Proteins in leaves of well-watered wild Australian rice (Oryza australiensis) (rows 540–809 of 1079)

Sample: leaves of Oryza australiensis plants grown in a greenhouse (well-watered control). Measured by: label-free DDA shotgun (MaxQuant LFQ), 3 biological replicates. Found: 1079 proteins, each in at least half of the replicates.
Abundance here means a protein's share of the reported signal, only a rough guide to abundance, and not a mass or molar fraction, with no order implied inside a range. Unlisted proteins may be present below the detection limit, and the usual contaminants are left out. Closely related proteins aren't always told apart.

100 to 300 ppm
• 134P10.4 Putative S-adenosyl-L-methionine Mg-protoporphyrin IX methyltransferase [Q9SNL7]
• A0A0E0C4N9 NADP-dependent oxidoreductase domain-containing protein
• A0A0E0C761 Uncharacterized protein
• A0A0E0DVW9 Peptidase A1 domain-containing protein
• A0A0E0DZ03 Ribulose bisphosphate carboxylase large subunit C-terminal domain-containing protein
• A0A0E0FAB0 3'(2'),5'-bisphosphate nucleotidase
• A0A0E0FBT4 proline--tRNA ligase
• A0A0E0H6D8 Fibronectin type III-like domain-containing protein
• A0A0E0JPM3 NAD(P)H dehydrogenase (quinone)
• A0A0E0JRD4 DUF7148 domain-containing protein
• A0A0E0KG34 Thioredoxin-like protein CDSP32, chloroplastic
• A0A0E0KKT5 ADF-H domain-containing protein
• A0A0E0KRT1 60S ribosomal protein L6
• A0A0E0KST3 Peptidoglycan binding-like domain-containing protein
• A0A0E0KZP7 Mitochondrial carrier protein
• A0A0E0LK29 Aquaporin
• A0A0E0LR29 MORF/ORRM1/DAG-like MORF domain-containing protein
• A0A0E0MA23 glutathione transferase
• A0A0E0MIW4 Non-specific lipid-transfer protein
• A0A346RAM5 Cysteine synthase
• ACLB-1 ATP-citrate synthase beta chain protein 1 [Q93VT8]
• B8AEU4 NAD-dependent epimerase/dehydratase domain-containing protein
• B8AXK7 Uncharacterized protein
• CHLH Magnesium-chelatase subunit ChlH, chloroplastic [B8ANF1]
• GF14D 14-3-3-like protein GF14-D [Q2R2W2]
• I1NT64 Uncharacterized protein
• I1NWP1 Uncharacterized protein
• I1P235 Outer envelope pore protein 37, chloroplastic
• I1PB66 Large ribosomal subunit protein uL15/eL18 domain-containing protein
• I1Q644 Small ribosomal subunit protein uS14c
• I1QDV3 ABC transporter domain-containing protein
• I1QS25 Uncharacterized protein
• ISPD 2-C-methyl-D-erythritol 4-phosphate cytidylyltransferase, chloroplastic [Q5N8G1]
• ISPH 4-hydroxy-3-methylbut-2-enyl diphosphate reductase, chloroplastic [Q6AVG6]
• LOC127779434 ATP-grasp domain-containing protein [I1QDG6]
• LOC_Os03g03020 Large ribosomal subunit protein uL11c [Q9AYT6]
• LOC_Os03g14450 Enolase 2, putative, expressed [Q10P35]
• LOC_Os03g16860 70 kDa heat shock protein [Q10NA9]
• LOC_Os03g50540 NADH-ubiquinone oxidoreductase 75 kDa subunit, mitochondrial, putative, expressed [Q8W317]
• LOC_Os12g01680 Protein DETOXIFICATION [Q2QYS8]
• Ogl11g0058H14_15 2-carboxy-D-arabinitol-1-phosphatase [G2XMV2]
• OJ1111_A10.15 Os05g0186000 protein [Q60EZ7]
• OJ1191_A10.119 Peptidylprolyl isomerase [Q7F1F2]
• OJ1773_H01.112-2 Os07g0565600 protein [Q7XIK0]
• Os01g0144100 Os01g0144100 protein [Q9ARP1]
• Os01g0528800 Os01g0528800 protein [Q5QM39]
• Os01g0654400 Os01g0654400 protein [Q0JKR6]
• Os02g0117100 Os02g0117100 protein [Q6ZGM0]
• Os02g0220600 Elongation factor 1-gamma 1 [Q9ZRI7]
• Os02g0259600 Os02g0259600 protein [Q6K241]
• Os02g0612900 Os02g0612900 protein [Q6K623]
• Os02g0662100 Os02g0662100 protein [Q6H6L8]
• Os02g0817700 3-ketoacyl-CoA thiolase-like protein [Q84P96]
• Os03g0176600 Os03g0176700 protein [B9FBM2]
• Os03g0815200 Probable methylenetetrahydrofolate reductase (NADH) [Q75HE6]
• Os04g0105700 OSJNBb0004G23.6 protein [Q84VC9]
• Os04g0473400 60S ribosomal protein L6 [Q7XR19]
• Os05g0111200 Os05g0111200 protein [Q65XV6]
• Os05g0157200 Os05g0157200 protein [Q75M01]
• Os05g0302700 ADP/ATP translocase [Q0DJC0]
• Os05g0399100 Os05g0399100 protein [Q688M9]
• Os05g0445500 Os05g0445500 protein [I1PW42]
• Os05g0568900 Os05g0568900 protein [Q6AUN5]
• Os06g0683200 Os06g0683200 protein [Q653V9]
• Os06g0701400 Large ribosomal subunit protein P3 [P56724]
• Os07g0205000 Cytochrome b-c1 complex subunit 7 [B9FW35]
• Os07g0657900 Thioredoxin reductase NTRC [Q70G58]
• Os08g0109300 Probable adenylate kinase 2, chloroplastic [Q6ZC69]
• Os08g0117300 Small ribosomal subunit protein uS15y [Q69UI1]
• Os08g0536000 Pyruvate dehydrogenase E1 component subunit beta-1, mitochondrial [Q6Z1G7]
• Os08g0566600 Os08g0566600 protein [Q6Z1P2]
• Os09g0249900 Ferredoxin-thioredoxin reductase catalytic chain, chloroplastic [Q6K471]
• Os09g0277800 Enoyl-[acyl-carrier-protein] reductase [NADH] 2, chloroplastic [Q6H5J0]
• Os09g0481200 Photosystem I reaction center subunit V, chloroplastic [I1QPV7]
• Os09g0529100 Probable 6-phosphogluconolactonase 4, chloroplastic [Q69NG5]
• Os09g0553900 Os09g0553900 protein [Q0IZR7]
• Os12g0124000 Os12g0124000 protein [B8BLT0]
• Os12g0152700 Os12g0152700 protein [Q2QXL3]
• OSIGBa0148A10.12 OSIGBa0148A10.12 protein [Q01K86]
• OsI_09417 60S ribosomal protein L23 [A2Z8B9]
• OsI_13605 Alpha-1,4 glucan phosphorylase [B8AK73]
• OsI_15387 Probable aldo-keto reductase 2 [A2XRZ0]
• OsI_19813 Uncharacterized protein [A2Y485]
• OsI_25185 Peptidylprolyl isomerase [B8B7Y1]
• OsI_27370 Hydroxyproline-rich glycoprotein family protein [A2YQ14]
• OsI_31526 aldehyde dehydrogenase (NAD(+)) [A2Z1P2]
• OsI_37912 Rubisco LSMT substrate-binding domain-containing protein [A2ZJB1]
• OSJNBa0004L11.5 30S ribosomal protein S13, putative, expressed [Q75IA5]
• OSJNBa0027P08.10 OSJNBa0027P08.10 protein [Q7XUW6]
• OSJNBa0069E14.7 Glycosyl hydrolase family 3 N terminal domain containing protein, expressed [Q10CU9]
• OSJNBb0118P14.12 Acetyl-coenzyme A synthetase [Q7X8V5]
• OsJ_01220 Peroxiredoxin-2F, mitochondrial [A2ZRK6]
• OsJ_09326 Aconitate hydratase [B9FAY8]
• OsJ_10609 Adenylosuccinate lyase [A3AHB5]
• OsJ_18112 HMA domain-containing protein [B9FGY5]
• OsJ_25646 Peptidyl-prolyl cis-trans isomerase [A3BNL1]
• OsJ_28011 Uncharacterized protein [B9G1W3]
• P0046H10.37-1 Os06g0254300 protein [Q652U8]
• P0229B10.19-2 Ribonuclease 3 [Q69JF3]
• P0264G11.15-1 Cell division inhibitor-like [Q6EP22]
• P0482F12.6 Lil3 protein [Q6Z2N3]
• P0524G08.116 10 kDa chaperonin [Q8H3I7]
• P0575F10.3 Os02g0122500 protein [Q6Z728]
• PAA1 Proteasome subunit alpha type-6 [Q9LSU3]
• PAE1 Proteasome subunit alpha type-5 [Q9LSU1]
• PIP1-3 Aquaporin PIP 1-3 [Q9SXF8]
• Q6EUQ5 Os02g0175800 protein
• Q851E0 Expressed protein
• Q8RUI4 NAC transcription factor
• Q94J17 Large ribosomal subunit protein uL13c
• rpl23 50S ribosomal protein L23, chloroplastic [E9KJ58]
• rps2 Small ribosomal subunit protein uS2c [P0C480]
• RPS26 Small ribosomal subunit protein eS26 [P49216]
• SPS1 Probable sucrose-phosphate synthase 1 [Q0JGK4]
• TOC75 Protein TOC75, chloroplastic [Q84Q83]
• VDAC2 Mitochondrial outer membrane protein porin 2 [Q6L5I5]

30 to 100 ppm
• A0A0D3EYH6 S-formylglutathione hydrolase
• A0A0D3GA44 Hyaluronan/mRNA-binding protein domain-containing protein
• A0A0E0CNC0 GrpE protein homolog
• A0A0E0EN69 ATP-dependent Clp protease proteolytic subunit
• A0A0E0GR02 Small ribosomal subunit protein uS8c
• A0A0E0JH87 Peptidyl-prolyl cis-trans isomerase
• A0A0E0JHV3 S-adenosylmethionine synthase
• A0A0E0JRF9 Actin
• A0A0E0JRZ9 phosphoribosylformylglycinamidine synthase
• A0A0E0JS55 Rhodanese domain-containing protein
• A0A0E0JXS8 NAD(P)-binding domain-containing protein
• A0A0E0K341 3-isopropylmalate dehydratase
• A0A0E0K7A5 oligopeptidase A
• A0A0E0KCY7 Small ribosomal subunit protein bS1c
• A0A0E0KI76 NADH dehydrogenase [ubiquinone] iron-sulfur protein 1, mitochondrial
• A0A0E0KJ91 Translation initiation factor 5A C-terminal domain-containing protein
• A0A0E0L5U6 Peptidase A1 domain-containing protein
• A0A0E0L5W1 Ribosomal protein L7/L12 C-terminal domain-containing protein
• A0A0E0L6J3 Myb-like domain-containing protein
• A0A0E0L7E8 3-phosphoshikimate 1-carboxyvinyltransferase
• A0A0E0LD98 heme oxygenase (biliverdin-producing)
• A0A0E0LIV9 Uncharacterized protein
• A0A0E0LPF1 4-alpha-glucanotransferase
• A0A0E0LPS1 Peroxidase
• A0A0E0LSM4 Ribosomal protein L30 ferredoxin-like fold domain-containing protein
• A0A0E0LYB3 CBS domain-containing protein
• a2 Plasma membrane ATPase [Q8L6I2]
• A2YGN8 26S proteasome non-ATPase regulatory subunit 2 homolog
• ACLA-1/ACLA-2 ATP-citrate synthase subunit alpha chain protein 1 [Q53JY8]
• ACT2 Actin-2 [P0C539]
• AT9 Acyl transferase 9 [Q9LGQ6]
• B1029H08.30 Putative Thylakoid lumenal 21.5 kDa protein, chloroplast [Q6YXJ1]
• B1064G04.18-1 Os01g0559100 protein [I1NP18]
• B1377B10.13 Glutamate decarboxylase [Q6ASV4]
• B8B663 asparagine--tRNA ligase
• B8BHU8 Uncharacterized protein
• B9FQ61 H(+)-exporting diphosphatase
• bip108 60S ribosomal protein L22-2, putative, expressed [Q762A6]
• CARA Carbamoyl phosphate synthase small chain, chloroplastic [Q6YV23]
• CHLD Magnesium-chelatase subunit ChlD, chloroplastic [Q6ATS0]
• Cht8 Chitinase 8 [Q7XCK6]
• eIF2 Eukaryotic translation initiation factor 2 alpha [Q2WEA7]
• GBP Uncharacterized protein [I1NLZ0]
• GBSSII Starch synthase, chloroplastic/amyloplastic [D0TZD6]
• GDH1 Glutamate dehydrogenase 1, mitochondrial [Q852M0]
• GF14A 14-3-3-like protein GF14-A [Q84J55]
• GRC2 Glutathione reductase, cytosolic [P48642]
• HIR1 Hypersensitive-induced response protein 1 [Q6ZIV7]
• HXK5 Hexokinase-5 [Q5W676]
• I1NN75 Sucrose-phosphatase
• I1P2P2 Ribosomal protein L19
• I1P3G1 9-cis-epoxycarotenoid dioxygenase
• I1P535 Cytochrome b5 heme-binding domain-containing protein
• I1PET7 Plastid lipid-associated protein/fibrillin conserved domain-containing protein
• I1PU87 Guanosine nucleotide diphosphate dissociation inhibitor
• I1Q9F0 Uncharacterized protein
• I1QKE4 60S ribosomal export protein NMD3
• I1QSZ9 Alanine--tRNA ligase
• LOC_Os03g01750 Dual specificity protein phosphatase 4 [Q10SX9]
• LOC_Os03g13730 Translocase of chloroplast [Q10PB3]
• LOC_Os03g14280 Clp R domain-containing protein [I1P9F9]
• LOC_Os10g27190 40S ribosomal protein S17-4, putative, expressed [Q7XEQ3]
• LOC_Os11g08300 Aldehyde dehydrogenase [Q53NG8]
• LOC_Os11g42500 Dirigent protein [Q2R0I1]
• LOC_Os12g07190 CBS domain-containing protein, putative, expressed [Q2QX49]
• LOC_Os12g32240 Eukaryotic translation initiation factor 5A [Q2QQ48]
• LS 6,7-dimethyl-8-ribityllumazine synthase [Q7XUK6]
• MDAR5 Monodehydroascorbate reductase 5, chlorplastic [Q84PW3]
• NAP1;2 Nucleosome assembly protein 1;2 [Q53WK4]
• NTF2 Nuclear transport factor 2 [Q9XJ54]
• OJ000114_01.12 OJ000114_01.12 protein [Q7XQG5]
• OJ1191_A10.105 Peptidylprolyl isomerase [Q84QW3]
• OJ1457_D07.102 ATP synthase subunit delta', mitochondrial [Q8GTK7]
• Os Putative selenium binding protein [Q9AVA6]
• Os01g0238600 Os01g0238600 protein [Q9FTU2]
• Os01g0270100 Cysteine proteinase inhibitor 12 [Q0JNR2]
• Os01g0328600 Os01g0328600 protein [Q0JN47]
• Os01g0338600 Uncharacterized protein [B8A7H0]
• Os01g0500900 Tyrosine--tRNA ligase [Q943W5]
• Os01g0673600 Os01g0673600 protein [Q8W0I1]
• Os01g0678600 Small ribosomal subunit protein bS20c [Q0JKF5]
• Os01g0760600 Aspartate aminotransferase, cytoplasmic [P37833]
• Os01g0834600 Os01g0834600 protein [B9F6Z5]
• Os01g0882500 Os01g0882500 protein [I1NU00]
• Os01g0916600 Os01g0916600 protein [Q7F2X8]
• Os02g0125100 Os02g0125100 protein [Q6Z702]
• Os02g0169900 Inositol-1-monophosphatase [Q6H6B9]
• Os02g0218200 Aminopeptidase M1-A [Q6Z6L4]
• Os02g0520800 Cytochrome b-c1 complex subunit Rieske, mitochondrial [Q6H4M9]
• Os02g0591700 60S ribosomal protein L6 [Q6YY64]
• Os02g0728100 Os02g0728100 protein [Q6Z329]
• Os03g0134300 ATP phosphoribosyltransferase, chloroplastic [Q10S55]
• Os03g0219200 Os03g0219200 protein [Q10PW4]
• Os03g0279950 Kinase binding protein [A0A0N7KH16]
• Os03g0617900 Probable N-acetyl-gamma-glutamyl-phosphate reductase, chloroplastic [Q6AV34]
• Os03g0655700 3-isopropylmalate dehydrogenase [Q0DPW7]
• Os03g0776000 Glucose-6-phosphate isomerase, cytosolic A [P42862]
• Os04g0402100 Calnexin [Q7XV86]
• Os04g0504600 OSJNBb0116K07.9 protein [I1PMT6]
• Os04g0644400 Os04g0644400 protein [Q7XTE4]
• Os04g0644600 OSJNBa0033G05.17 protein [Q7XTM8]
• Os04g0665800 OSJNBa0087O24.10 protein [Q84P62]
• Os05g0108800 Cytochrome b5 [P49100]
• Os05g0147500 Os05g0147500 protein [Q6ASR0]
• Os05g0208000 Os05g0208000 protein [Q60EY9]
• Os05g0460000 Os05g0460000 protein [Q6L509]
• Os06 Carboxypeptidase [Q5SMV5]
• Os06g0152100 Profilin LP04 [Q5VMJ3]
• Os08g0288200 Probable adenylate kinase 5, chloroplastic [Q0J6P7]
• Os08g0478200 ATP synthase subunit d, mitochondrial [Q7XXS0]
• Os09g0439500 Chlorophyll a-b binding protein, chloroplastic [Q69P91]
• Os09g0541700 Os09g0541700 protein [Q7XJ15]
• Os12g0235800 Os12g0235800 protein [Q2QVC1]
• OsI_01744 Dihydrolipoyl dehydrogenase [A2WPH0]
• OsI_021120/OsI_021067 Proteasome subunit alpha type-4-1 [A2Y9X7]
• OsI_05053 Uncharacterized protein [A2WYP5]
• OsI_11358 HIT domain-containing protein [B8ANE8]
• OsI_15134 Amine oxidase [B8ARK2]
• OsI_17264 V-type proton ATPase subunit G [A2XX62]
• OsI_17490 starch synthase [B8AUJ2]
• OsI_21094 Translation initiation factor IF-2, chloroplastic [B8AX87]
• OsI_35131 KOW domain-containing protein [A2ZBI3]
• OsI_37168 Ferritin [I1QX14]
• OsI_39285 carotenoid 9,10-dioxygenase [B8BN80]
• OSJNBa0006A01.5 OSJNBa0006A01.5 protein [Q7F9L9]
• OSJNBa0017M13.16 Putative CBS domain containing protein [Q6UUK6]
• OSJNBa0026E05.4 Putative 50S ribosomal protein L3 [Q6YXY5]
• OSJNBa0032G11.21 Putative ribosomal S1 protein (With alternative splicing) [Q75LC1]
• OSJNBa0042F15.5 Lactoylglutathione lyase [B9FNC7]
• OSJNBa0091P11.4 Os03g0170500 protein [Q8S7W8]
• OSJNBb0024A20.12 Uncharacterized protein OSJNBb0024A20.12 [Q94LL8]
• OsJ_14490 60S ribosomal protein L35 [I1PKG5]
• OsJ_14493 3-oxoacyl-[acyl-carrier-protein] reductase [A3AT06]
• OsJ_22796 Uncharacterized protein [A3BFS9]
• OsJ_35474 PsbP C-terminal domain-containing protein [B9GC84]
• OsJ_36173 J domain-containing protein [A3CHK1]
• OsJ_36349 shikimate dehydrogenase (NADP(+)) [B9GDI1]
• P0616D06.101 Os07g0613200 protein [Q8GSE9]
• PAF1 Proteasome subunit alpha type-1 [P52428]
• PAG1 Proteasome subunit alpha type-3 [Q9LSU0]
• PAL Phenylalanine ammonia-lyase [P14717]
• PBF1 Proteasome subunit beta type-1 [O64464]
• PFP-BETA Pyrophosphate--fructose 6-phosphate 1-phosphotransferase subunit beta [I1Q169]
• Q10LR5 fumarate hydratase
• Q2QXY9 2-isopropylmalate synthase
• Q6L510 60S ribosomal protein L36
• Q6Z2U3 Os02g0744000 protein
• Q7XIQ1 Os07g0647500 protein
• Q8H8D6 glutathione transferase
• Q9SDG5 Isocitrate dehydrogenase
• RCS3 Cysteine synthase [Q9XEA8]
• RPS16A Small ribosomal subunit protein uS9 [Q0IQF7]
• SPDSYN1 Spermidine synthase 1 [Q9SMB1]
• tufM Elongation factor Tu [Q8W2C4]